**Whole-cell proteome of Rhizobium favelukesii LPU83-13 and strains with modified pLPU83a plasmids (rows 1–476 of 3337)**

Rhizobium favelukesii is a legume-nodulating soil bacterium whose plasmid pLPU83a carries the genes for its own conjugative transfer, controlled by the regulator TraR. Two plasmid-encoded proteins next to traR, RcgA and RcgR, modulate this transfer: RcgR represses traR and the transfer genes, while RcgA is a membrane protein needed for transfer. Cells of the parent strain and of derived strains carrying pLPU83a variants were grown in tryptone-yeast (TY) medium, harvested and digested whole, and the strains are pooled here.

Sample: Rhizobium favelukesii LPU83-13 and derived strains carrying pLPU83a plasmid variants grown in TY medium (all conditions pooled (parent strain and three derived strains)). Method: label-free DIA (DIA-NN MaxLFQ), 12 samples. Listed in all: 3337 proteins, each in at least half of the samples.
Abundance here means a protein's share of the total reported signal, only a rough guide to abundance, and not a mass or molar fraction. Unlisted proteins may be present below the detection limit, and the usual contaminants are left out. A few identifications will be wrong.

Chaperonin GroEL (groL): 5.3%; Elongation factor Tu (tufB): 2.4%; Multiple sugar-binding periplasmic protein sbpA Sugar-binding protein A (sbpA): 1.6%; Leu/Ile/Val-binding protein homolog 2 (livK): 1.6%; Co-chaperonin GroES (groES): 1.4%; Periplasmic dipeptide transport protein Dipeptide-binding protein (dppA1): 1%; Putative outer membrane lipoprotein (LPU83_0238): 0.81%; ATP synthase subunit alpha (atpA): 0.75%; Putative amino-acid ABC transporter-binding protein yhdW (aapJ): 0.74%; Integration host factor subunit alpha Short (hrm): 0.71%; Alpha-glucosides-binding periplasmic protein aglE (aglE): 0.57%; Amino acid ABC transporter substrate-binding protein (LPU83_2223): 0.57%; Superoxide dismutase (sodB): 0.57%; ATP synthase subunit beta (atpD): 0.56%; Putative formaldehyde dehydrogenase, glutathione-independent (LPU83_1063): 0.52%; UTP--glucose-1-phosphate uridylyltransferase (exoN): 0.52%; 30S ribosomal protein S17 (rpsQ): 0.51%; Glycine betaine-binding periplasmic protein (proX): 0.5%; Cold shock protein cspJ (cspA1): 0.48%; 50S ribosomal protein L18 (rplR): 0.48%; ABC transporter substrate-binding protein (LPU83_3621): 0.47%; 50S ribosomal protein L7/L12 (rplL): 0.47%; 50S ribosomal protein L10 (rplJ): 0.46%; 50S ribosomal protein L19 (rplS): 0.45%.
Chaperone protein DnaK (dnaK): 0.45%; Spermidine/putrescine transport system substrate-binding protein (LPU83_2776): 0.45%; 50S ribosomal protein L4 (rplD): 0.44%; Trigger factor (tig): 0.44%; Nucleoside diphosphate kinase (ndk): 0.43%; 50S ribosomal protein L11 (rplK): 0.42%; Serine hydroxymethyltransferase (glyA): 0.4%; 50S ribosomal protein L6 (rplF): 0.4%; Chaperonin GroEL (groEL): 0.39%; 30S ribosomal protein S3 (rpsC): 0.38%; 30S ribosomal protein S8 (rpsH): 0.38%; HTH-type transcriptional repressor purR Purine nucleotide synthesis repressor (frcB): 0.37%; Thioredoxin (trxA1): 0.37%; 50S ribosomal protein L3 (rplC): 0.37%; 30S ribosomal protein S14 (rpsN): 0.36%; Elongation factor G (fusA2): 0.35%; 30S ribosomal protein S7 (rpsG): 0.35%; 30S ribosomal protein S2 (rpsB): 0.34%; Phosphoenolpyruvate carboxykinase (ATP) (pckA): 0.34%; Outer membrane protein assembly factor BamA (yaeT): 0.33%; 50S ribosomal protein L2 (rplB): 0.32%; 30S ribosomal protein S20 (rpsT): 0.32%; Putative cold shock protein y4cH (cspA3): 0.32%; Electron transfer flavoprotein subunit beta (etfB): 0.32%.
30S ribosomal protein S1 (rpsA): 0.32%; Alanine dehydrogenase (ald): 0.32%; Peptidoglycan-associated lipoprotein (pal): 0.31%; 50S ribosomal protein L5 (rplE): 0.31%; Elongation factor Ts (tsf): 0.31%; Single-stranded DNA-binding protein (ssb): 0.31%; Citrate synthase (gltA): 0.31%; ATP synthase subunit c (atpE): 0.3%; Glyceraldehyde-3-phosphate dehydrogenase (gap): 0.29%; Putative ABC transporter-binding protein (LPU83_2059): 0.29%; Putative ABC transporter-binding protein DR_1438 (thuE): 0.29%; ABC transporter (dppA3): 0.29%; HTH-type transcriptional repressor purR Purine nucleotide synthesis repressor (LPU83_0568): 0.29%; 50S ribosomal protein L16 (rplP): 0.28%; Putative ABC transporter extracellular-binding protein yurO (LPU83_2786): 0.28%; Dimethylglycine dehydrogenase (LPU83_2074): 0.28%; Fructose-bisphosphate aldolase (fbaB): 0.28%; Phosphoglucosamine mutase (glmM): 0.28%; D-xylose transport system substrate-binding protein (xylF): 0.27%; Peptidyl-prolyl cis-trans isomerase (ppiB): 0.27%; 50S ribosomal protein L25 (rplY): 0.27%; Putative sugar ABC transporter, substrate-binding protein (LPU83_2143): 0.27%; 50S ribosomal protein L20 (rplT): 0.27%; 30S ribosomal protein S11 (rpsK): 0.26%.
DNA-directed RNA polymerase subunit alpha (rpoA): 0.26%; Isocitrate dehydrogenase (icdA): 0.26%; Enolase (eno): 0.26%; Malate dehydrogenase (mdh3): 0.25%; ATP-dependent Clp protease proteolytic subunit (clpP3): 0.25%; Acyl carrier protein AcpXL (LPU83_2129): 0.25%; 30S ribosomal protein S5 (rpsE): 0.24%; ABC-type branched-chain amino acid transport system, periplasmic component (LPU83_pLPU83d_0049): 0.23%; UPF0065 protein (LPU83_pLPU83d_0300): 0.23%; 50S ribosomal protein L30 (rpmD): 0.23%; Acyl carrier protein (acpP): 0.23%; 50S ribosomal protein L33 (rpmG): 0.23%; DNA-directed RNA polymerase subunit beta' (rpoC): 0.23%; Polyribonucleotide nucleotidyltransferase (pnp): 0.22%; 50S ribosomal protein L24 (rplX): 0.22%; HTH-type transcriptional repressor purR Purine nucleotide synthesis repressor (LPU83_3661): 0.22%; Adenosylhomocysteinase (ahcY1): 0.22%; Dihydrolipoyllysine-residue succinyltransferase component of 2-oxoglutarate dehydrogenase complex (sucB): 0.22%; Pyruvate dehydrogenase E1 component subunit beta (pdhB): 0.22%; Invasion protein B Invasion-associated locus protein B (LPU83_2460): 0.21%; 50S ribosomal protein L1 (rplA): 0.2%; Arginase (argI): 0.2%; Inorganic pyrophosphatase (ppa): 0.2%; 30S ribosomal protein S4 (rpsD): 0.2%.
Choline monooxygenase, chloroplastic (CMO): 0.2%; 50S ribosomal protein L13 (rplM): 0.19%; ATP synthase subunit delta (atpH): 0.19%; 30S ribosomal protein S9 (rpsI): 0.19%; DNA-directed RNA polymerase subunit beta (rpoB): 0.19%; Ketol-acid reductoisomerase (NADP(+)) (ilvC): 0.19%; 2-dehydro-3-deoxyphosphogluconate aldolase / 4-hydroxy-2-oxoglutarate aldolase (eda): 0.19%; Glycine cleavage system H protein (gcvH): 0.19%; DUF2059 domain-containing protein (LPU83_2243): 0.19%; 50S ribosomal protein L23 (rplW): 0.18%; Nodulation protein T (nodT1): 0.18%; Ribosome-recycling factor (frr): 0.18%; 30S ribosomal protein S19 (rpsS): 0.18%; Putative ABC transporter peptide-binding protein BruAb2_0792 (appA): 0.18%; Putative thiamine biosynthesis protein HI0357 (LPU83_3170): 0.17%; Aldo/keto reductase (mocA1): 0.17%; 50S ribosomal protein L31 (rpmE): 0.17%; ABC-type sugar transport system, periplasmic component (LPU83_pLPU83d_1825): 0.17%; Succinate--CoA ligase (sucD): 0.16%; 30S ribosomal protein S13 (rpsM): 0.16%; Aconitate hydratase (acnA): 0.16%; 50S ribosomal protein L14 (rplN): 0.16%; 2-oxoglutarate dehydrogenase E1 component (sucA): 0.16%; 50S ribosomal protein L21 (rplU): 0.16%.
Succinate--CoA ligase (sucC): 0.16%; Glutathione-dependent peroxiredoxin (LPU83_1069): 0.16%; Rhamnose ABC transporter, rhamnose-binding protein (LPU83_pLPU83d_1549): 0.16%; Protein GrpE (grpE): 0.15%; Dihydropyrimidinase (dht): 0.15%; Acetyl-CoA C-acetyltransferase (phbA): 0.15%; Cytochrome c oxidase subunit 2 (ctaC): 0.15%; Methylmalonate-semialdehyde dehydrogenase (LPU83_0871): 0.15%; Branched-chain-amino-acid aminotransferase (ilvE): 0.15%; Putative conserved protein (LPU83_3959): 0.15%; ABC-type sugar transport system, periplasmic component (LPU83_pLPU83d_1785): 0.15%; Probable periplasmic serine endoprotease DegP-like (dop): 0.15%; Alkyl hydroperoxide reductase C (LPU83_2520): 0.14%; Catalase-peroxidase (katG): 0.14%; 30S ribosomal protein S15 (rpsO): 0.14%; Saccharopine dehydrogenase-like oxidoreductase (LPU83_pLPU83d_0023): 0.14%; ThuA-like domain-containing protein (thuA): 0.14%; 50S ribosomal protein L17 (rplQ): 0.14%; aldehyde dehydrogenase (NAD(+)) (alh-9): 0.14%; GTPase HflX (hflX): 0.14%; Pyruvate dehydrogenase E1 component subunit alpha (pdhA): 0.14%; Glycerol-3-phosphate dehydrogenase (gpsA): 0.14%; Parvulin-like PPIase (ppiD3): 0.14%; methionine adenosyltransferase (metK): 0.14%.
Putative carbon flux regulator (aniA): 0.13%; 30S ribosomal protein S12 (rpsL): 0.13%; Histidine phosphotransferase ChpT (LPU83_3213): 0.13%; Ubiquinol-cytochrome c reductase iron-sulfur subunit (fbcF): 0.13%; 30S ribosomal protein S6 (rpsF): 0.13%; ornithine aminotransferase (rocD): 0.13%; Putative conserved protein (LPU83_4194): 0.13%; Cystine-binding periplasmic protein CBP (LPU83_pLPU83c_0443): 0.13%; ATP synthase epsilon chain (atpC): 0.13%; Glutaredoxin (grlA): 0.13%; 50S ribosomal protein L22 (rplV): 0.13%; Oligopeptide ABC transporter, substrate-binding protein (oppA): 0.13%; Phasin domain-containing protein (LPU83_2592): 0.13%; Bacterioferritin (LPU83_4118): 0.13%; ABC-type sugar transport system, periplasmic component (LPU83_pLPU83d_0174): 0.13%; Transaldolase (tal): 0.13%; Maltose/maltodextrin import ATP-binding protein malK (aglK): 0.12%; 50S ribosomal protein L9 (rplI): 0.12%; Carboxyl-terminal processing protease (ctpA): 0.12%; Protein-export protein SecB (secB): 0.12%; Nodulation protein nolR (nolR3): 0.12%; Transcription termination/antitermination protein NusA (nusA): 0.12%; Adenylate kinase (adk): 0.12%; glutamate dehydrogenase (LPU83_4185): 0.12%.
Putative transporter, permease protein (LPU83_4103): 0.12%; glucan 1,4-alpha-glucosidase (LPU83_pLPU83b_0277): 0.12%; Inner membrane protein yebE (LPU83_3644): 0.12%; Transcription termination factor Rho (rho): 0.12%; Glucose-1-phosphate adenylyltransferase (glgC): 0.12%; 3-oxoacyl-[acyl-carrier-protein] reductase (fabG3): 0.11%; Basic membrane protein A2 Immunodominant antigen P39 (bmpA): 0.11%; 2-haloacid dehalogenase (LPU83_1088): 0.11%; Lipoprotein (metQ): 0.11%; Uracil phosphoribosyltransferase (upp): 0.11%; SyrB-like regulator (LPU83_pLPU83d_0749): 0.11%; Elongation factor P (efp): 0.11%; Periplasmic alpha-galactoside-binding protein (agpA): 0.11%; 6-phosphogluconate dehydrogenase, decarboxylating (LPU83_2139): 0.11%; 50S ribosomal protein L15 (rplO): 0.11%; Transcriptional regulator (LPU83_pLPU83d_0751): 0.11%; Putrescine-binding periplasmic protein (potF): 0.11%; 30S ribosomal protein S16 (rpsP): 0.11%; ATP synthase gamma chain (atpG3): 0.11%; 2-oxoglutarate dehydrogenase E1 component (LPU83_pLPU83d_1398): 0.11%; Pyruvate kinase (pyk): 0.11%; Electron transfer flavoprotein subunit alpha (etfA): 0.11%; Myo-inositol 2-dehydrogenase (idhA): 0.11%; ATP-dependent Clp protease proteolytic subunit (clpP1): 0.11%.
RNA-binding protein Hfq (hfq): 0.11%; Transketolase (tkt): 0.11%; ABC-type sugar transport system, periplasmic component (LPU83_pLPU83d_0587): 0.11%; Uncharacterized protein (LPU83_pLPU83d_0303): 0.1%; Enoyl-[acyl-carrier-protein] reductase (fabI): 0.1%; Pyrophosphate--fructose 6-phosphate 1-phosphotransferase (pfp): 0.1%; Aminotransferase (aatA): 0.1%; Octopine-binding periplasmic protein (occT3): 0.1%; Aldose 1-epimerase (galM): 0.1%; Beta-alanine-pyruvate transaminase (bioA3): 0.1%; Lon protease (lonA): 0.1%; 30S ribosomal protein S18 (rpsR): 0.1%; Phosphate-binding protein pstS PBP (pstS): 0.1%; Translation initiation factor IF-3 (infC): 0.1%; Cobalamin biosynthesis protein CobW (cobW1): 0.099%; Putative cold shock protein Y4CH (LPU83_0110): 0.099%; 26 kDa periplasmic immunogenic protein (yggE): 0.098%; 50S ribosomal protein L27 (rpmA): 0.097%; Transcriptional regulatory protein rosR Nodulation competitiveness determinant (rosR): 0.096%; 30S ribosomal protein S21 (rpsU5): 0.096%; Putative thioredoxin (trxA3): 0.095%; Putative sugar ABC transporter, substrate-binding protein (LPU83_0175): 0.095%; Nitrogen regulatory protein P-II (glnB): 0.095%; ABC-type proline/glycine betaine transport system, periplasmic component (LPU83_pLPU83d_1299): 0.095%.
Arginine-binding periplasmic protein 2 (LPU83_0688): 0.094%; Acetyl-coenzyme A synthetase (acs): 0.094%; Integration host factor subunit alpha (ihfA): 0.093%; Putative sugar-binding periplasmic protein (LPU83_2042): 0.093%; Beta sliding clamp (dnaN): 0.093%; Adenylosuccinate lyase (purB): 0.093%; Cobaltochelatase (cobS3): 0.093%; Translation initiation factor IF-1 (infA): 0.092%; Putative aminopeptidase protein (ampS): 0.092%; Transcription termination/antitermination protein NusG (nusG): 0.091%; 50S ribosomal protein L35 (rpmI): 0.089%; Orf_Bo015 (LPU83_1813): 0.089%; Acetylglutamate kinase (argB): 0.088%; Glycine--tRNA ligase alpha subunit (glyQ): 0.088%; Sulfate-binding protein (sbp): 0.088%; Energy-dependent translational throttle protein EttA (ettA): 0.088%; 30S ribosomal protein S10 (rpsJ): 0.087%; HTH cro/C1-type domain-containing protein (LPU83_pLPU83c_0628): 0.087%; Inosine-5'-monophosphate dehydrogenase (guaB): 0.087%; Monooxygenase FAD-binding (nah): 0.086%; Aspartokinase (lysC): 0.086%; Homospermidine synthase (hss): 0.085%; Acetyltransferase component of pyruvate dehydrogenase complex (pdhC): 0.084%; UPF0335 protein LPU83_3520 (LPU83_3520): 0.084%.
Signal peptidase I (lepB): 0.084%; NADH-quinone oxidoreductase subunit C (nuoC): 0.083%; Glutamine synthetase (glnA): 0.083%; Putative RuBisCO transcriptional regulator (LPU83_2843): 0.082%; Putative conserved protein (LPU83_1077): 0.082%; cysteine synthase (cysK): 0.082%; Iron-containing alcohol dehydrogenase (mdh1): 0.081%; Pyruvate carboxylase (pyc): 0.081%; NADH dehydrogenase/NADH dehydrogenase(Ubiquinone) protein (LPU83_0382): 0.08%; Phyllosphere-induced regulator phyR (phyR): 0.08%; Dihydrolipoyl dehydrogenase (lpdA): 0.08%; 2-dehydro-3-deoxy-6-phosphogalactonate aldolase (LPU83_0963): 0.08%; Simple sugar transport system substrate-binding protein (mocB3): 0.079%; Putative conserved protein (LPU83_3961): 0.079%; 3-hydroxydecanoyl-[acyl-carrier-protein] dehydratase (fabA): 0.078%; Formyltetrahydrofolate deformylase (purU): 0.078%; Sec translocon accessory complex subunit YajC (yajC): 0.078%; 3-hydroxyacyl-[acyl-carrier-protein] dehydratase FabZ (fabZ): 0.077%; Ferredoxin-NAD+ reductase (LPU83_1320): 0.076%; Glucose-6-phosphate isomerase (pgi): 0.075%; Hypotetical conserved protein (LPU83_4198): 0.074%; Dual-specificity RNA methyltransferase RlmN (rlmN): 0.074%; DUF937 domain-containing protein (LPU83_1160): 0.074%; Glutamine--fructose-6-phosphate aminotransferase [isomerizing] (glmS1): 0.074%.
Protein HflK (hflK): 0.074%; Glycine betaine/proline transport system ATP-binding protein (proV): 0.073%; DNA-binding protein HU-beta (hupT1): 0.073%; Sarcosine oxidase, subunit alpha (soxA): 0.073%; Probable transcriptional regulatory protein LPU83_3442 (LPU83_3442): 0.073%; Protein RecA (recA): 0.072%; Transcription elongation factor GreA (greA): 0.072%; Na(+)/H(+) antiporter nhaA 1 Sodium/proton antiporter nhaA 1 (LPU83_1091): 0.072%; Malic enzyme (tme): 0.072%; Aldehyde dehydrogenase domain-containing protein (ssdH): 0.071%; RNA polymerase sigma factor RpoD (rpoD): 0.071%; Inositol 2-dehydrogenase/D-chiro-inositol 3-dehydrogenase (thuB): 0.071%; Cell division protein FtsZ (ftsZ1): 0.071%; ATP-dependent Clp protease ATP-binding subunit ClpX (clpX): 0.07%; Glycosyl transferase family 1 domain-containing protein (LPU83_pLPU83d_1089): 0.07%; 50S ribosomal protein L29 (rpmC): 0.069%; Ubiquinone biosynthesis protein (ubiB): 0.069%; C4-dicarboxylate transport protein (dctA): 0.069%; Adenine deaminase (add): 0.068%; ABC-type sugar transport system, periplasmic component (LPU83_pLPU83d_0014): 0.068%; ATP-dependent protease ATPase subunit HslU (hslU): 0.067%; Cold shock protein cspA (LPU83_3607): 0.067%; Carbon monoxide dehydrogenase protein (LPU83_3879): 0.067%; COBW domain-containing protein 2 Cobalamin synthetase W domain-containing protein 2 (cobW3): 0.067%.
50S ribosomal subunit assembly factor BipA (typA): 0.066%; Biotin carboxylase (accC): 0.066%; Glutamate synthase (NADPH/NADH) small chain (gltB1): 0.066%; Phasin domain-containing protein (LPU83_0860): 0.066%; Amidase (LPU83_1464): 0.066%; Short-chain dehydrogenase/reductase SDR (LPU83_pLPU83d_0399): 0.066%; Putative amino acid ABC transporter, substrate-binding protein (LPU83_4095): 0.065%; Phosphoribosylformylglycinamidine synthase subunit PurS (purS): 0.065%; Sarcosine oxidase, subunit gamma (soxG): 0.065%; Aminotransferase (aat3): 0.065%; ABC transporter ATP-binding component (LPU83_0494): 0.064%; 50S ribosomal protein L28 (rpmB): 0.064%; Chaperone protein HtpG (htpG): 0.064%; Phospho-2-dehydro-3-deoxyheptonate aldolase (aroG): 0.064%; GMP synthase [glutamine-hydrolyzing] (guaA3): 0.064%; Membrane-bound lytic murein transglycosylase B (mltB3): 0.064%; NADH-quinone oxidoreductase (nuoG): 0.064%; 2-oxoadipate dioxygenase/decarboxylase (ydcJ): 0.064%; Cytochrome b (fbcB): 0.064%; Protein bolA (LPU83_2300): 0.064%; Translation initiation factor IF-2 (infB): 0.063%; 3-isopropylmalate dehydrogenase (leuB): 0.063%; AsnC family transcriptional regulator (LPU83_2198): 0.063%; Argininosuccinate synthase (argG): 0.063%.
UDP-N-acetylglucosamine 1-carboxyvinyltransferase (murA): 0.062%; Peptidyl-prolyl cis-trans isomerase SurA (LPU83_1407): 0.062%; ATP synthase subunit b (atpF): 0.062%; Protein translocase subunit SecA (secA): 0.062%; Aspartyl/glutamyl-tRNA(Asn/Gln) amidotransferase subunit B (gatB): 0.062%; Protein HflC (hflC): 0.062%; ABC-type xylose transport system, periplasmic component (LPU83_pLPU83d_1809): 0.062%; Electron transfer protein 1, mitochondrial (fdx): 0.062%; Ubiquinol-cytochrome c reductase cytochrome c1 subunit (fbcC): 0.062%; Multidrug resistance protein mdtE (acrA): 0.062%; UPF0076 protein (LPU83_2584): 0.061%; Phosphoglucomutase (pgm): 0.061%; Thiamine-phosphate pyrophosphorylase (thiE1): 0.061%; Organic hydroperoxide resistance protein-like (ohr1): 0.061%; Adenylosuccinate synthetase (purA): 0.061%; Glutamate synthase (NADPH/NADH) large chain (gltB3): 0.061%; RNA polymerase-binding transcription factor DksA (dksA): 0.06%; Dihydrothymine dehydrogenase (LPU83_3157): 0.06%; Phosphate import ATP-binding protein pstB (sufC): 0.06%; NADH-quinone oxidoreductase subunit D (nuoD): 0.06%; Alanine--tRNA ligase (alaS3): 0.06%; Tol-Pal system protein TolB (tolB3): 0.06%; mannose-1-phosphate guanylyltransferase (noeJ): 0.059%; Aspartate--tRNA(Asp/Asn) ligase (aspS): 0.059%.
Proline--tRNA ligase (proS): 0.059%; Ribonuclease E (rne): 0.059%; Tryptophan synthase beta chain (trpB): 0.059%; Putative conserved protein (LPU83_0156): 0.059%; Aspartate-semialdehyde dehydrogenase (asd): 0.058%; NADH-quinone oxidoreductase subunit F (nuoF): 0.058%; Carbon-monoxide dehydrogenase medium subunit (LPU83_3878): 0.058%; DNA mismatch repair protein MutS (mutS): 0.058%; Putative transcriptional regulator protein (LPU83_4045): 0.058%; Tryptophan synthase alpha chain (trpA): 0.058%; ABC transporter periplasmic-binding protein ytfQ (LPU83_pLPU83c_0389): 0.057%; Glucose-6-phosphate 1-dehydrogenase (zwf1): 0.057%; GatB/YqeY domain-containing protein (LPU83_2859): 0.057%; Chaperone protein ClpB (clpB): 0.057%; ATP-dependent DNA helicase protein (mgpS): 0.057%; 3-oxoacyl-[acyl-carrier-protein] synthase 2 (fabF): 0.057%; Dihydroxyacid dehydratase/phosphogluconate dehydratase (LPU83_pLPU83d_1905): 0.056%; Cell division protein FtsZ (ftsZ3): 0.056%; Periplasmic binding protein/LacI transcriptional regulator (LPU83_pLPU83d_0376): 0.056%; Sarcosine oxidase, subunit beta (soxB): 0.056%; Periplasmic dipeptide transport protein Dipeptide-binding protein (LPU83_pLPU83c_0617): 0.056%; DUF488 domain-containing protein (LPU83_pLPU83a_0114): 0.055%; S-(hydroxymethyl)glutathione dehydrogenase (adhC): 0.055%; Putative conserved protein (LPU83_1944): 0.055%.
5'-nucleotidase (LPU83_3544): 0.055%; Succinate dehydrogenase iron-sulfur subunit (sdhB): 0.054%; Basic membrane lipoprotein (LPU83_pLPU83c_0216): 0.054%; Alpha-1,4 glucan phosphorylase (PYGL): 0.054%; ABC-type sugar transport system, periplasmic component (LPU83_pLPU83d_1837): 0.054%; Bifunctional protein PutA (putA): 0.053%; Vitamin B12-dependent ribonucleotide reductase (nrd1): 0.053%; ABC-type sugar transport system, periplasmic component (LPU83_pLPU83d_1928): 0.053%; Glutamine synthetase (glnA7): 0.053%; Parvulin-like PPIase (ppiD1): 0.053%; Glycine dehydrogenase (decarboxylating) (gcvP): 0.053%; NAD-dependent epimerase/dehydratase (galE3): 0.052%; Valine--tRNA ligase (valS): 0.052%; Anthranilate phosphoribosyltransferase (trpD): 0.052%; DUF4167 domain-containing protein (LPU83_3764): 0.052%; Bifunctional 2-hydroxyhepta-2,4-diene-1,7-dioate isomerase/5-carboxymethyl-2-oxo-hex-3-ene-1, 7-dioatedecarboxylase (LPU83_0016): 0.052%; MoxR-like ATPase (moxR): 0.051%; Peptidyl-dipeptidase Dcp (dcp): 0.051%; Ribose-phosphate pyrophosphokinase (prsA): 0.051%; Uncharacterized protein (LPU83_pLPU83d_1364): 0.051%; Omega-amino acid-pyruvate aminotransferase (LPU83_pLPU83d_1580): 0.051%; 2-dehydro-3-deoxyphosphooctonate aldolase (kdsA): 0.051%; Putative peptide ABtransporter, substrate-binding protein (LPU83_0256): 0.051%; Lactoylglutathione lyase methylglyoxalase protein (gloA3): 0.051%.
NADPH-dependent FMN reductase (LPU83_4098): 0.051%; Alcohol dehydrogenase (NADP+) protein (adh): 0.051%; Glutathione S-transferase (gst7): 0.05%; Uridylate kinase (pyrH): 0.05%; Inosose dehydratase (LPU83_3659): 0.05%; UDP-glucose 4-epimerase (galE5): 0.049%; Bifunctional purine biosynthesis protein PurH (purH): 0.049%; Putative UDP-N-acetylglucosamine-peptide N-acetylglucosaminyltransferase SPINDLY (LPU83_0985): 0.049%; Alpha-galactosidase (melA3): 0.049%; Phosphate import ATP-binding protein pstB (braG): 0.049%; ATP-dependent zinc metalloprotease FtsH (ftsH): 0.049%; DNA gyrase subunit A (gyrA): 0.048%; Putative transcriptional regulator protein (LPU83_0460): 0.048%; 3-oxoacyl-[acyl-carrier-protein] synthase II (LPU83_2132): 0.048%; 3-hydroxybutyryl-CoA dehydrogenase (hbdA): 0.048%; 4-hydroxy-tetrahydrodipicolinate synthase (dapA3): 0.048%; Acetyl-coenzyme A carboxylase carboxyl transferase subunit alpha (accA): 0.048%; Poly(3-hydroxybutyrate) depolymerase (LPU83_0017): 0.048%; Malonyl CoA-acyl carrier protein transacylase (fabD): 0.048%; Bifunctional protein FolD (folD): 0.048%; DNA-directed RNA polymerase subunit omega (rpoZ): 0.048%; Non-heme chloroperoxidase (cpo1): 0.047%; Anthranilate synthase (trpE): 0.047%; Succinate dehydrogenase flavoprotein subunit (sdhA): 0.047%.
3-oxoacyl-[acyl-carrier-protein] reductase (LPU83_3955): 0.047%; rRNA methylase (spoU): 0.047%; Phosphoglycerate kinase (pgk): 0.047%; Sugar ABC transporter substrate-binding protein (LPU83_pLPU83d_0070): 0.047%; ATP synthase subunit b (atpG1): 0.047%; UPF0051 protein (sufB): 0.047%; 2,5-diketo-D-gluconate reductase (LPU83_3997): 0.046%; Inosose dehydratase (iolE): 0.046%; Putative pit accessory protein (pitX): 0.046%; Methyltransferase FkbM domain-containing protein (LPU83_pLPU83d_1086): 0.046%; Protein translocase subunit SecY (secY): 0.046%; Acetylornithine aminotransferase (argD): 0.046%; Chaperone protein DnaJ (dnaJ1): 0.046%; D-3-phosphoglycerate dehydrogenase (serA): 0.046%; Ribonuclease PH (rph): 0.045%; NADH dehydrogenase I subunit E (nuoE): 0.045%; Putative conserved protein (LPU83_4182): 0.045%; Putative conserved protein (LPU83_3881): 0.045%; Invasion protein B Invasion-associated locus protein B (ialB): 0.045%; Glutathione peroxidase (btuE): 0.045%; Uncharacterized protein (LPU83_0951): 0.045%; Nucleoid-associated protein LPU83_0122 (LPU83_0122): 0.045%; Acetoacetyl-CoA reductase (phbB): 0.044%; Oxidoreductase protein (LPU83_0323): 0.044%.
Titin (Ttn): 0.044%; UDP-glucose 6-dehydrogenase (ugdH): 0.044%; FAD/FMN-dependent dehydrogenase (LPU83_pLPU83d_1803): 0.044%; Leu/Ile/Val-binding protein LIV-BP (braC): 0.044%; Abhydrolase domain-containing protein 12 (LPU83_2334): 0.044%; Glutamine--fructose-6-phosphate aminotransferase [isomerizing] (glmS3): 0.044%; Putative conserved protein (LPU83_0493): 0.044%; Tol-Pal system protein TolQ (tolQ): 0.043%; UDP-N-acetylenolpyruvoylglucosamine reductase (murB): 0.043%; UPF0701 protein (LPU83_1403): 0.043%; Glucokinase (glk): 0.043%; Phosphoribosylaminoimidazole-succinocarboxamide synthase (purC1): 0.043%; ABC-type sugar transport system, periplasmic component (LPU83_pLPU83d_1418): 0.042%; NAD-binding D-isomer specific 2-hydroxyacid dehydrogenase (LPU83_pLPU83d_1820): 0.042%; Porin (ropA1): 0.042%; Putative amino acid ABC transporter, substrate-binding protein (LPU83_3992): 0.042%; Putative CarD family transcriptional regulator (LPU83_4062): 0.042%; Urease accessory protein UreE (ureE): 0.042%; 3-isopropylmalate dehydratase large subunit (leuC): 0.042%; aminomethyltransferase (gcvT3): 0.041%; Triosephosphate isomerase (tpiA): 0.041%; Bifunctional 2',3'-cyclic nucleotide 2'-phosphodiesterase/3'-nucleotidase periplasmic protein (cpdB): 0.041%; K(+)-insensitive pyrophosphate-energized proton pump (hppA): 0.041%; Integration host factor subunit beta (ihfB): 0.041%.
Putative oxidoreductase protein (LPU83_2149): 0.041%; Accessory factor UbiK family protein (LPU83_2913): 0.041%; Isoleucine--tRNA ligase (ileS): 0.041%; UPF0065 protein (LPU83_3581): 0.041%; UPF0303 protein LPU83_2793 (LPU83_2793): 0.041%; Transmembrane protein (LPU83_1454): 0.041%; Thioredoxin peroxidase (bcp): 0.041%; Putative conserved protein (LPU83_1932): 0.041%; Ribonucleoside-diphosphate reductase subunit beta (nrdF): 0.041%; Putative semialdehyde dehydrogenase protein (LPU83_0073): 0.041%; VWFA domain-containing protein (LPU83_3590): 0.041%; Cysteine synthase A (cysB): 0.041%; Ribosome maturation factor RimP (rimP): 0.04%; UDP-N-acetylmuramate--L-alanine ligase (murC): 0.04%; 6-phosphogluconolactonase (pgl): 0.04%; NAD(P)H dehydrogenase (quinone) (wrbA): 0.04%; Putative ErfK/YbiS/YhnG oxidoreductase (LPU83_3777): 0.04%; Membrane protein insertase YidC (yidC): 0.04%; Multifunctional fusion protein (secD1): 0.04%; Alpha-glucosidase (aglA1): 0.04%.

The most abundant proteins are the chaperonin GroEL with its co-chaperonin GroES, elongation factor Tu and many ribosomal proteins, as expected for growing bacterial cells. Periplasmic substrate-binding proteins of ABC transporters for sugars, amino acids, dipeptides, glycine betaine and polyamines also rank high, which is common in rhizobia, whose genomes carry many such uptake systems. Because the strains are pooled, proteins that differ between them are averaged.